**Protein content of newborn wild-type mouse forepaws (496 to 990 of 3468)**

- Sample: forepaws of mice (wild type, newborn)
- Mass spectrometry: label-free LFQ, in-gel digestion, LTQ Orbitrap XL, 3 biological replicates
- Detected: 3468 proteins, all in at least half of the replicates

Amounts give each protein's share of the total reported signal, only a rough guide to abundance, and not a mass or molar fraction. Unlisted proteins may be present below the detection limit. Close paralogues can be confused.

rank,gene name,name,abundance (ppm)
496,Ogdh,2-oxoglutarate dehydrogenase complex component E1,300
497,Tufm,"Elongation factor Tu, mitochondrial",300
498,Immt,MICOS complex subunit Mic60,300
499,Anp32a,Acidic leucine-rich nuclear phosphoprotein 32 family member A,300
500,Hint1,Adenosine 5'-monophosphoramidase HINT1,300
501,Ube2n,Ubiquitin-conjugating enzyme E2 N,300
502,Oxct1,"Succinyl-CoA:3-ketoacid coenzyme A transferase 1, mitochondrial",300
503,Serpinb6,Serpin B6,290
504,Eprs1,Bifunctional glutamate/proline--tRNA ligase,290
505,Septin7,Septin-7,290
506,Lrp1,Prolow-density lipoprotein receptor-related protein 1,290
507,Rtcb,RNA-splicing ligase RtcB homolog,290
508,Taldo1,Transaldolase,290
509,U2af2,Splicing factor U2AF 65 kDa subunit,290
510,Nid2,Nidogen-2,290
511,Psmb2,Proteasome subunit beta type-2,290
512,Sar1a,Small COPII coat GTPase SAR1A,290
513,Ppa1,Inorganic pyrophosphatase,290
514,Psmc5,26S proteasome regulatory subunit 8,290
515,Pygb,"Glycogen phosphorylase, brain form",290
516,Cox5a,"Cytochrome c oxidase subunit 5A, mitochondrial",290
517,Uqcrc1,"Cytochrome b-c1 complex subunit 1, mitochondrial",280
518,Dld,"Dihydrolipoyl dehydrogenase, mitochondrial",280
519,Sf3b1,Splicing factor 3B subunit 1,280
520,Nedd8,Ubiquitin-like protein NEDD8,280
521,Anxa4,Annexin A4,280
522,Erp29,Endoplasmic reticulum resident protein 29,280
523,Tubb2a,Tubulin beta-2A chain,280
524,Dnm2,Dynamin-2,280
525,Srsf3,Serine/arginine-rich splicing factor 3,280
526,Pzp,Pregnancy zone protein,280
527,Itgb1,Integrin beta-1,280
528,Col9a1,Collagen alpha-1(IX) chain,280
529,H1-0,Histone H1.0,280
530,Clic4,Chloride intracellular channel protein 4,280
531,Eftud2,116 kDa U5 small nuclear ribonucleoprotein component,280
532,Rab2a,Ras-related protein Rab-2A,270
533,Pcna,Proliferating cell nuclear antigen,270
534,Psma1,Proteasome subunit alpha type-1,270
535,Pkp3,Plakophilin-3,270
536,Xpo1,Exportin-1,270
537,P3h1,Prolyl 3-hydroxylase 1,270
538,Serpina1c,Alpha-1-antitrypsin 1-3,270
539,Ube2l3,Ubiquitin-conjugating enzyme E2 L3,270
540,Emilin1,EMILIN-1,270
541,Pfkm,"ATP-dependent 6-phosphofructokinase, muscle type",270
542,Uggt1,UDP-glucose:glycoprotein glucosyltransferase 1,270
543,Anp32b,Acidic leucine-rich nuclear phosphoprotein 32 family member B,270
544,Actr2,Actin-related protein 2,270
545,Oat,"Ornithine aminotransferase, mitochondrial",270
546,Ddx17,Probable ATP-dependent RNA helicase DDX17,270
547,Fkbp10,Peptidyl-prolyl cis-trans isomerase FKBP10,270
548,Akr1b1,Aldo-keto reductase family 1 member B1,270
549,Sub1,Activated RNA polymerase II transcriptional coactivator p15,260
550,Psme1,Proteasome activator complex subunit 1,260
551,Fh,"Fumarate hydratase, mitochondrial",260
552,Gnai2,Guanine nucleotide-binding protein G(i) subunit alpha-2,260
553,Rac1,Ras-related C3 botulinum toxin substrate 1,260
554,Thbs1,Thrombospondin-1,260
555,Gpx1,Glutathione peroxidase 1,260
556,Actr1a,Alpha-centractin,260
557,Lcp1,Plastin-2,260
558,Rps10,Small ribosomal subunit protein eS10,260
559,Lamc1,Laminin subunit gamma-1,260
560,Serpina1e,Alpha-1-antitrypsin 1-5,260
561,Ddb1,DNA damage-binding protein 1,260
562,Srsf1,Serine/arginine-rich splicing factor 1,260
563,Phgdh,D-3-phosphoglycerate dehydrogenase,260
564,Ola1,Obg-like ATPase 1,260
565,Otub1,Ubiquitin thioesterase OTUB1,260
566,Alyref/Alyref2,THO complex subunit 4,260
567,Psmd7,26S proteasome non-ATPase regulatory subunit 7,260
568,Rab14,Ras-related protein Rab-14,260
569,Psmd3,26S proteasome non-ATPase regulatory subunit 3,250
570,Myl12a,"Myosin, light chain 12A, regulatory, non-sarcomeric",250
571,Cspg4,Chondroitin sulfate proteoglycan 4,250
572,RTRAF,"RNA transcription, translation and transport factor protein",250
573,Pcbp2,Poly(rC)-binding protein 2,250
574,Ap1b1,AP-1 complex subunit beta-1,250
575,Krt87,"Keratin, type II cuticular 87",250
576,Etfb,Electron transfer flavoprotein subunit beta,250
577,Kif5b,Kinesin-1 heavy chain,250
578,Acta2/Actg2,"Actin, aortic smooth muscle",250
579,Kctd12,BTB/POZ domain-containing protein KCTD12,250
580,Fis1,Mitochondrial fission 1 protein,250
581,Psma6,Proteasome subunit alpha type-6,250
582,Myl4,"Myosin, light polypeptide 4",240
583,Snx2,Sorting nexin-2,240
584,Tpd52l2,Tumor protein D54,240
585,Sec22b,Vesicle-trafficking protein SEC22b,240
586,Eif3l,Eukaryotic translation initiation factor 3 subunit L,240
587,Hspe1,"10 kDa heat shock protein, mitochondrial",240
588,Col4a2,Collagen alpha-2(IV) chain,240
589,Dsc3,Desmocollin-3,240
590,Trim29,Tripartite motif-containing protein 29,240
591,Evpl,Envoplakin,240
592,Ssb,Lupus La protein homolog,240
593,Fermt2,Fermitin family homolog 2,240
594,C3,Complement C3,240
595,Psat1,Phosphoserine aminotransferase,240
596,Ppp1ca,Serine/threonine-protein phosphatase PP1-alpha catalytic subunit,240
597,Ugp2,UTP--glucose-1-phosphate uridylyltransferase,240
598,Psmc6,26S proteasome regulatory subunit 10B,240
599,Pof1b,Protein POF1B,240
600,Psmb4,Proteasome subunit beta type-4,240
601,Psmd1,26S proteasome non-ATPase regulatory subunit 1,240
602,Cbx3,Chromobox protein homolog 3,230
603,Eif3c,Eukaryotic translation initiation factor 3 subunit C,230
604,Arpc4,Actin-related protein 2/3 complex subunit 4,230
605,Sod1,Superoxide dismutase [Cu-Zn],230
606,Dhx15,ATP-dependent RNA helicase DHX15,230
607,Mpz,Myelin protein P0,230
608,Ctnnb1,Catenin beta-1,230
609,Pfkl,"ATP-dependent 6-phosphofructokinase, liver type",230
610,Nudt21,Cleavage and polyadenylation specificity factor subunit 5,230
611,Glod4,Glyoxalase domain-containing protein 4,230
612,Rab1b,Ras-related protein Rab-1B,230
613,Vwa5a,von Willebrand factor A domain-containing protein 5A,230
614,Atic,Bifunctional purine biosynthesis protein ATIC,230
615,Krtap7-1,Keratin-associated protein 7-1,230
616,Capza2,F-actin-capping protein subunit alpha-2,230
617,Pnp,Purine nucleoside phosphorylase,230
618,Plod1,"Procollagen-lysine,2-oxoglutarate 5-dioxygenase 1",230
619,Cd109,CD109 antigen,230
620,Capn2,Calpain-2 catalytic subunit,230
621,Dpy30,Protein dpy-30 homolog,230
622,Dbi,Acyl-CoA-binding protein,220
623,Picalm,Phosphatidylinositol-binding clathrin assembly protein,220
624,Cbr1,Carbonyl reductase [NADPH] 1,220
625,Eif4g1,Eukaryotic translation initiation factor 4 gamma 1,220
626,Hprt1,Hypoxanthine-guanine phosphoribosyltransferase,220
627,Ranbp1,Ran-specific GTPase-activating protein,220
628,Psme2,Proteasome activator complex subunit 2,220
629,Psmb3,Proteasome subunit beta type-3,220
630,Arpc2,Actin-related protein 2/3 complex subunit 2,220
631,Dnm1l,Dynamin-1-like protein,220
632,Tubb6,Tubulin beta-6 chain,220
633,Csta,Cystatin-A,220
634,Fbln5,Fibulin-5,220
635,Vdac2,Non-selective voltage-gated ion channel VDAC2,220
636,Lap3,Cytosol aminopeptidase,220
637,Sparc,SPARC,220
638,Mfap4,Microfibril-associated glycoprotein 4,220
639,Srsf7,Serine/arginine-rich splicing factor 7,220
640,Eif2s1,Eukaryotic translation initiation factor 2 subunit 1,220
641,Rprd1b,Regulation of nuclear pre-mRNA domain-containing protein 1B,210
642,Top2b,DNA topoisomerase 2-beta,210
643,Psmc4,26S proteasome regulatory subunit 6B,210
644,Eif1,Eukaryotic translation initiation factor 1,210
645,Eif3b,Eukaryotic translation initiation factor 3 subunit B,210
646,Ak2,"Adenylate kinase 2, mitochondrial",210
647,Sars1,"Serine--tRNA ligase, cytoplasmic",210
648,Snrpd2,Small nuclear ribonucleoprotein Sm D2,210
649,Psma4,Proteasome subunit alpha type-4,210
650,Slc25a12,"Electrogenic aspartate/glutamate antiporter SLC25A12, mitochondrial",210
651,Krt71,"Keratin, type II cytoskeletal 71",210
652,Hnrnpa0,Heterogeneous nuclear ribonucleoprotein A0,210
653,Tf,Serotransferrin,210
654,Sf3b3,Splicing factor 3B subunit 3,210
655,Pafah1b2,Platelet-activating factor acetylhydrolase IB subunit alpha2,210
656,Idh3a,"Isocitrate dehydrogenase [NAD] subunit alpha, mitochondrial",210
657,Csrp1,Cysteine and glycine-rich protein 1,210
658,Myoz1,Myozenin-1,210
659,Col11a1,Collagen alpha-1(XI) chain,210
660,S100a9,Protein S100-A9,210
661,Bin1,Myc box-dependent-interacting protein 1,210
662,Capns1,Calpain small subunit 1,210
663,Slc25a11,Mitochondrial 2-oxoglutarate/malate carrier protein,210
664,Rps20,Small ribosomal subunit protein uS10,210
665,Dars1,"Aspartate--tRNA ligase, cytoplasmic",210
666,Isoc1,Isochorismatase domain-containing protein 1,210
667,Serbp1,SERPINE1 mRNA-binding protein 1,210
668,Pdlim5,PDZ and LIM domain protein 5,200
669,Lamb1,Laminin subunit beta-1,200
670,Hnrnpul2,Heterogeneous nuclear ribonucleoprotein U-like protein 2,200
671,Coro1c,Coronin-1C,200
672,Anxa8,Annexin A8,200
673,Sh3gl1,Endophilin-A2,200
674,Pycard,Apoptosis-associated speck-like protein containing a CARD,200
675,Col6a6,Collagen alpha-6(VI) chain,200
676,Rpl32,Large ribosomal subunit protein eL32,200
677,Psmc3,26S proteasome regulatory subunit 6A,200
678,Magoh/Magohb,Protein mago nashi homolog,200
679,Mogs,Mannosyl-oligosaccharide glucosidase,200
680,Elavl1,ELAV-like protein 1,200
681,Aldh18a1,Delta-1-pyrroline-5-carboxylate synthase,200
682,Ctsb,Cathepsin B,200
683,Kng1,Kininogen-1,200
684,Fhl1,Four and a half LIM domains protein 1,200
685,Numa1,Nuclear mitotic apparatus protein 1,200
686,Rab6a,Ras-related protein Rab-6A,200
687,Klhl41,Kelch-like protein 41,190
688,Rars1,"Arginine--tRNA ligase, cytoplasmic",190
689,Ddah2,Putative hydrolase DDAH2,190
690,Tars1,"Threonine--tRNA ligase 1, cytoplasmic",190
691,Myom2,Myomesin 2,190
692,Hnrnpr,Heterogeneous nuclear ribonucleoprotein Q,190
693,Rtn4,Reticulon-4,190
694,Mapre1,Microtubule-associated protein RP/EB family member 1,190
695,Ndufs3,"NADH dehydrogenase [ubiquinone] iron-sulfur protein 3, mitochondrial",190
696,Ces2g,Carboxylic ester hydrolase,190
697,Nnt,"NAD(P) transhydrogenase, mitochondrial",190
698,Pdhb,"Pyruvate dehydrogenase E1 component subunit beta, mitochondrial",190
699,Rpl26,Large ribosomal subunit protein uL24,190
700,Krtap13-20,Keratin-associated protein,190
701,Psmc2,26S proteasome regulatory subunit 7,190
702,Psma3,Proteasome subunit alpha type-3,190
703,Fkbp3,Peptidyl-prolyl cis-trans isomerase FKBP3,190
704,Hnrnph1,Heterogeneous nuclear ribonucleoprotein H,190
705,Rpl36,Large ribosomal subunit protein eL36,190
706,Sdhb,"Succinate dehydrogenase [ubiquinone] iron-sulfur subunit, mitochondrial",190
707,Rpl22,Large ribosomal subunit protein eL22,190
708,G3bp1,Ras GTPase-activating protein-binding protein 1,190
709,Cnn3,Calponin-3,190
710,Epyc,Epiphycan,190
711,Niban1,Protein Niban 1,190
712,Eif3e,Eukaryotic translation initiation factor 3 subunit E,180
713,Dsg1a,Desmoglein-1-alpha,180
714,Eif4a3,Eukaryotic initiation factor 4A-III,180
715,Esd,S-formylglutathione hydrolase,180
716,Hbb-b2,Hemoglobin subunit beta-2,180
717,Nefm,Neurofilament medium polypeptide,180
718,Calml3,Calmodulin-like protein 3,180
719,Krt31,"Keratin, type I cuticular Ha1",180
720,Sfxn3,Sideroflexin-3,180
721,Ndufa10,"NADH dehydrogenase [ubiquinone] 1 alpha subcomplex subunit 10, mitochondrial",180
722,Mcm7,DNA replication licensing factor MCM7,180
723,Cacybp,Calcyclin-binding protein,180
724,Dynlrb1,Dynein light chain roadblock-type 1,180
725,Api5,Apoptosis inhibitor 5,180
726,Eif3f,Eukaryotic translation initiation factor 3 subunit F,180
727,Fam25a,Protein FAM25A,180
728,Acadl,"Long-chain specific acyl-CoA dehydrogenase, mitochondrial",180
729,Capg,Macrophage-capping protein,180
730,Tmed2,Transmembrane emp24 domain-containing protein 2,180
731,Fth1,Ferritin heavy chain,180
732,Pygl,"Glycogen phosphorylase, liver form",180
733,Mroh8,Maestro heat-like repeat family member 8,180
734,Upf1,Regulator of nonsense transcripts 1,180
735,Nop56,Nucleolar protein 56,180
736,Igf2r,Cation-independent mannose-6-phosphate receptor,180
737,Thbs4,Thrombospondin-4,180
738,Mest,Mesoderm-specific transcript protein,180
739,Myh2,Myosin-2,180
740,Rpl35,Large ribosomal subunit protein uL29,180
741,Gnb1,Guanine nucleotide-binding protein G(I)/G(S)/G(T) subunit beta-1,180
742,Arhgap1,Rho GTPase-activating protein 1,170
743,Tmem43,Transmembrane protein 43,170
744,Rpl38,Large ribosomal subunit protein eL38,170
745,Rbmxl1,"RNA binding motif protein, X-linked-like-1",170
746,Rhoa,Transforming protein RhoA,170
747,G6pdx,Glucose-6-phosphate 1-dehydrogenase X,170
748,Prpf19,Pre-mRNA-processing factor 19,170
749,Casq1,Calsequestrin-1,170
750,Tchh,Trichohyalin,170
751,Cox4i1,"Cytochrome c oxidase subunit 4 isoform 1, mitochondrial",170
752,Slc3a2,Amino acid transporter heavy chain SLC3A2,170
753,Shmt2,"Serine hydroxymethyltransferase, mitochondrial",170
754,Add1,Alpha-adducin,170
755,Apoe,Apolipoprotein E,170
756,Khdrbs1,"KH domain-containing, RNA-binding, signal transduction-associated protein 1",170
757,Tgm1,Protein-glutamine gamma-glutamyltransferase K,170
758,Thbs3,Thrombospondin-3,170
759,Rdx,Radixin,170
760,Psmd6,26S proteasome non-ATPase regulatory subunit 6,170
761,Hsd17b12,Very-long-chain 3-oxoacyl-CoA reductase,170
762,St13,Hsc70-interacting protein,170
763,Ggh,Gamma-glutamyl hydrolase,170
764,Acaa1a,"3-ketoacyl-CoA thiolase A, peroxisomal",170
765,Rbbp4,Histone-binding protein RBBP4,170
766,Atp2a2,Sarcoplasmic/endoplasmic reticulum calcium ATPase 2,160
767,Plcd1,"1-phosphatidylinositol 4,5-bisphosphate phosphodiesterase delta-1",160
768,Rcn1,Reticulocalbin-1,160
769,Mthfd1,"C-1-tetrahydrofolate synthase, cytoplasmic",160
770,Gstm2,Glutathione S-transferase Mu 2,160
771,Ap2a1,AP-2 complex subunit alpha-1,160
772,Psmd13,26S proteasome non-ATPase regulatory subunit 13,160
773,Mtap,S-methyl-5'-thioadenosine phosphorylase,160
774,Caprin1,Caprin-1,160
775,Eif4b,Eukaryotic translation initiation factor 4B,160
776,Ggct,Gamma-glutamylcyclotransferase,160
777,Asph,Aspartyl/asparaginyl beta-hydroxylase,160
778,Sec61a1,Protein transport protein Sec61 subunit alpha isoform 1,160
779,Psmb6,Proteasome subunit beta type-6,160
780,Tmed9,Transmembrane emp24 domain-containing protein 9,160
781,Psmc1,26S proteasome regulatory subunit 4,160
782,Chd4,Chromodomain-helicase-DNA-binding protein 4,160
783,Stt3a,Dolichyl-diphosphooligosaccharide--protein glycosyltransferase subunit STT3A,160
784,Lta4h,Leukotriene A-4 hydrolase,160
785,Fabp4,"Fatty acid-binding protein, adipocyte",160
786,Psmb5,Proteasome subunit beta type-5,160
787,Ssrp1,FACT complex subunit SSRP1,160
788,Gcn1,Stalled ribosome sensor GCN1,160
789,Thy1,Thy-1 membrane glycoprotein,160
790,Sf3a1,Splicing factor 3A subunit 1,160
791,Acad9,"Complex I assembly factor ACAD9, mitochondrial",160
792,Cttn,Src substrate cortactin,160
793,Tbca,Tubulin-specific chaperone A,160
794,Myh11,Myosin-11,150
795,Nccrp1,F-box only protein 50,150
796,Blvrb,Flavin reductase (NADPH),150
797,Tgm2,Protein-glutamine gamma-glutamyltransferase 2,150
798,Coro1b,Coronin-1B,150
799,Surf4,Surfeit locus protein 4,150
800,Ipo7,Importin-7,150
801,Stat3,Signal transducer and activator of transcription 3,150
802,Cyfip1,Cytoplasmic FMR1-interacting protein 1,150
803,Septin11,Septin-11,150
804,Cad,Multifunctional protein CAD,150
805,Krt42,"Keratin, type I cytoskeletal 42",150
806,Snrpa1,U2 small nuclear ribonucleoprotein A',150
807,Hk1,Hexokinase-1,150
808,Krt85,"Keratin, type II cuticular Hb5",150
809,Uqcrfs1,"Cytochrome b-c1 complex subunit Rieske, mitochondrial",150
810,Cyc1,"Cytochrome c1, heme protein, mitochondrial",150
811,Trim72,Tripartite motif-containing protein 72,150
812,Acat2,"Acetyl-CoA acetyltransferase, cytosolic",150
813,Mapk1,Mitogen-activated protein kinase 1,150
814,Crip2,Cysteine-rich protein 2,150
815,Got1,"Aspartate aminotransferase, cytoplasmic",150
816,Dctn1,Dynactin subunit 1,150
817,Mcm3,DNA replication licensing factor MCM3,150
818,Col7a1,Collagen alpha-1(VII) chain,150
819,Ostf1,Osteoclast-stimulating factor 1,150
820,Lars1,"Leucine--tRNA ligase, cytoplasmic",150
821,Mfge8,Lactadherin,150
822,Cryab,Alpha-crystallin B chain,150
823,Selenbp1/Selenbp2,Methanethiol oxidase,150
824,Akap12,A-kinase anchor protein 12,150
825,Nucb1,Nucleobindin-1,150
826,Glrx3,Glutaredoxin-3,150
827,Pdlim1,PDZ and LIM domain protein 1,150
828,Psmb7,Proteasome subunit beta type-7,150
829,Gtf2i,General transcription factor II-I,150
830,Tnnc2,"Troponin C, skeletal muscle",150
831,Aprt,Adenine phosphoribosyltransferase,150
832,Sec24d,"SEC24 homolog D, COPII coat complex component",150
833,Vdac3,Non-selective voltage-gated ion channel VDAC3,140
834,Snx3,Sorting nexin-3,140
835,Tpr,Nucleoprotein TPR,140
836,Prep,Prolyl endopeptidase,140
837,Tnni2,"Troponin I, fast skeletal muscle",140
838,Echs1,"Enoyl-CoA hydratase, mitochondrial",140
839,Smc3,Structural maintenance of chromosomes protein 3,140
840,Cotl1,Coactosin-like protein,140
841,Gspt1,Eukaryotic peptide chain release factor GTP-binding subunit ERF3A,140
842,Add3,Gamma-adducin,140
843,Nap1l4,Nucleosome assembly protein 1-like 4,140
844,P3h3,Prolyl 3-hydroxylase 3,140
845,Ptgis,Prostacyclin synthase,140
846,Acadm,"Medium-chain specific acyl-CoA dehydrogenase, mitochondrial",140
847,Nsfl1c,NSFL1 cofactor p47,140
848,Ctnnd1,Catenin delta-1,140
849,Lonp1,"Lon protease homolog, mitochondrial",140
850,Crtap,Cartilage-associated protein,140
851,Vapa,Vesicle-associated membrane protein-associated protein A,140
852,Ap2m1,AP-2 complex subunit mu,140
853,Ckmt1,"Creatine kinase U-type, mitochondrial",140
854,Palld,Palladin,140
855,Fbl,rRNA 2'-O-methyltransferase fibrillarin,140
856,Uba2,SUMO-activating enzyme subunit 2,140
857,Srm,Spermidine synthase,140
858,Psmd8,26S proteasome non-ATPase regulatory subunit 8,140
859,Naxe,NAD(P)H-hydrate epimerase,140
860,Epb41l2,Band 4.1-like protein 2,140
861,Ak3,"GTP:AMP phosphotransferase AK3, mitochondrial",140
862,Lrrc15,Leucine-rich repeat-containing protein 15,140
863,Septin9,Septin-9,140
864,Nup93,Nuclear pore complex protein Nup93,140
865,Arpc3,Actin-related protein 2/3 complex subunit 3,140
866,Endou,Uridylate-specific endoribonuclease,140
867,Ilf2,Interleukin enhancer-binding factor 2,140
868,Tmod3,Tropomodulin-3,140
869,Mcm6,DNA replication licensing factor MCM6,140
870,Atp6v1b2,"V-type proton ATPase subunit B, brain isoform",140
871,Tnpo1,Transportin-1,140
872,AW551984,von Willebrand factor A domain-containing protein 5A,140
873,Ssr1,Translocon-associated protein subunit alpha,130
874,Serpina3k,"Serine (or cysteine) peptidase inhibitor, clade A, member 3K",130
875,Ly6d,Lymphocyte antigen 6D,130
876,Pea15,Astrocytic phosphoprotein PEA-15,130
877,Prph,Peripherin,130
878,Prkar1a,cAMP-dependent protein kinase type I-alpha regulatory subunit,130
879,Mcm2,DNA replication licensing factor MCM2,130
880,Krt25,"Keratin, type I cytoskeletal 25",130
881,Sun2,SUN domain-containing protein 2,130
882,Mcm5,DNA replication licensing factor MCM5,130
883,Rad23b,UV excision repair protein RAD23 homolog B,130
884,Dctn2,Dynactin subunit 2,130
885,Adh5,Alcohol dehydrogenase class-3,130
886,Eif3g,Eukaryotic translation initiation factor 3 subunit G,130
887,Rps23,Small ribosomal subunit protein uS12,130
888,Hdgf,Hepatoma-derived growth factor,130
889,Cstb,Cystatin-B,130
890,Fubp1,Far upstream element-binding protein 1,130
891,Dlat,"Dihydrolipoyllysine-residue acetyltransferase component of pyruvate dehydrogenase complex, mitochondrial",130
892,Csnk2a1,Casein kinase II subunit alpha,130
893,Anp32e,Acidic leucine-rich nuclear phosphoprotein 32 family member E,130
894,Rab5c,Ras-related protein Rab-5C,130
895,Acadvl,"Very long-chain specific acyl-CoA dehydrogenase, mitochondrial",130
896,Spr,Sepiapterin reductase,130
897,Col10a1,Collagen alpha-1(X) chain,130
898,Hmox1,Heme oxygenase 1,130
899,Tpsb2,Tryptase beta-2,130
900,Pdha1,"Pyruvate dehydrogenase E1 component subunit alpha, somatic form, mitochondrial",130
901,Sarnp,SAP domain-containing ribonucleoprotein,130
902,Atp6v1e1,V-type proton ATPase subunit E 1,130
903,Ehd4,EH domain-containing protein 4,130
904,Slc4a1,Band 3 anion transport protein,130
905,Actn3,Alpha-actinin-3,130
906,Pcmt1,Protein-L-isoaspartate(D-aspartate) O-methyltransferase,130
907,S100a10,Protein S100-A10,130
908,Srsf2,Serine/arginine-rich splicing factor 2,130
909,Tmed10,Transmembrane emp24 domain-containing protein 10,130
910,Cycs,"Cytochrome c, somatic",130
911,Smc1a,Structural maintenance of chromosomes protein 1A,130
912,Idh3b,"Isocitrate dehydrogenase [NAD] subunit, mitochondrial",130
913,Rab10,Ras-related protein Rab-10,120
914,Atp5mf,"ATP synthase F(0) complex subunit f, mitochondrial",120
915,Colgalt1,Procollagen galactosyltransferase 1,120
916,Nsun2,RNA cytosine C(5)-methyltransferase NSUN2,120
917,Serpinb3c,Serpin B10,120
918,Eif2s3x,"Eukaryotic translation initiation factor 2 subunit 3, X-linked",120
919,Top1,DNA topoisomerase 1,120
920,Snrpb/Snrpn,Small nuclear ribonucleoprotein-associated protein B,120
921,Napa,Alpha-soluble NSF attachment protein,120
922,Prkcsh,Glucosidase 2 subunit beta,120
923,Erp44,Endoplasmic reticulum resident protein 44,120
924,Erh,Enhancer of rudimentary homolog,120
925,Rpl29,Large ribosomal subunit protein eL29,120
926,Nutf2,Nuclear transport factor 2,120
927,Krt72,"Keratin, type II cytoskeletal 72",120
928,Nme1,Nucleoside diphosphate kinase A,120
929,Tsn,Translin,120
930,Lman1,Protein ERGIC-53,120
931,Hars1,"Histidine--tRNA ligase, cytoplasmic",120
932,Eif6,Eukaryotic translation initiation factor 6,120
933,Nt5c,"5'(3')-deoxyribonucleotidase, cytosolic type",120
934,Capza1,F-actin-capping protein subunit alpha-1,120
935,Nefl,Neurofilament light polypeptide,120
936,Rab5a,Ras-related protein Rab-5A,120
937,Pepd,Xaa-Pro dipeptidase,120
938,Uso1,General vesicular transport factor p115,120
939,Farsa,Phenylalanine--tRNA ligase alpha subunit,120
940,Ybx3,Y-box-binding protein 3,120
941,Mvp,Major vault protein,120
942,Copz1,Coatomer subunit zeta-1,120
943,Gltp,Glycolipid transfer protein,120
944,Sf3b2,Splicing factor 3B subunit 2,120
945,Fkbp9,Peptidyl-prolyl cis-trans isomerase FKBP9,120
946,Kars1,Lysine--tRNA ligase,120
947,Ptk7,Inactive tyrosine-protein kinase 7,120
948,Krt90,Keratin 90,120
949,Aars1,"Alanine--tRNA ligase, cytoplasmic",120
950,Rpl28,Large ribosomal subunit protein eL28,120
951,Ptgfrn,Prostaglandin F2 receptor negative regulator,120
952,Dlst,"Dihydrolipoyllysine-residue succinyltransferase component of 2-oxoglutarate dehydrogenase complex, mitochondrial",120
953,Iars1,"Isoleucine--tRNA ligase, cytoplasmic",120
954,Cndp2,Cytosolic non-specific dipeptidase,120
955,Ndufb10,NADH dehydrogenase [ubiquinone] 1 beta subcomplex subunit 10,120
956,Ighg/Ighg2a,"Ig gamma-2A chain C region, A allele",120
957,Rpl30,Large ribosomal subunit protein eL30,120
958,Myom1,Myomesin-1,120
959,Myo1b,Unconventional myosin-Ib,120
960,Ndufv1,"NADH dehydrogenase [ubiquinone] flavoprotein 1, mitochondrial",120
961,Stfa1,Stefin-1,120
962,Lrpprc,"Leucine-rich PPR motif-containing protein, mitochondrial",120
963,Tnn,Tenascin-N,120
964,Ssr4,Translocon-associated protein subunit delta,120
965,Col3a1,Collagen alpha-1(III) chain,120
966,Utrn,Utrophin,120
967,Anxa7,Annexin A7,120
968,Cpa4,Carboxypeptidase A4,120
969,Ilf3,Interleukin enhancer-binding factor 3,120
970,Map2,Microtubule-associated protein 2,120
971,Txnl1,Thioredoxin-like protein 1,120
972,Ahsa1,Activator of 90 kDa heat shock protein ATPase homolog 1,120
973,Ilk,Scaffold protein ILK,120
974,Arpc1b,Actin-related protein 2/3 complex subunit 1B,120
975,Stmn1,Stathmin,120
976,Tpp2,Tripeptidyl-peptidase 2,120
977,Nop58,Nucleolar protein 58,110
978,Nrdc,Nardilysin,110
979,Paics,Bifunctional phosphoribosylaminoimidazole carboxylase/phosphoribosylaminoimidazole succinocarboxamide synthetase,110
980,Sdr9c7,Short-chain dehydrogenase/reductase family 9C member 7,110
981,Ngp,Neutrophilic granule protein,110
982,Ndrg2,Protein NDRG2,110
983,Cyb5a,Cytochrome b5,110
984,Dnm1,Dynamin-1,110
985,Cfl2,Cofilin-2,110
986,Parp1,Poly [ADP-ribose] polymerase 1,110
987,Nsf,Vesicle-fusing ATPase,110
988,Papss2,Bifunctional 3'-phosphoadenosine 5'-phosphosulfate synthase 2,110
989,S100a8,Protein S100-A8,110
990,Bud31,Protein BUD31 homolog,110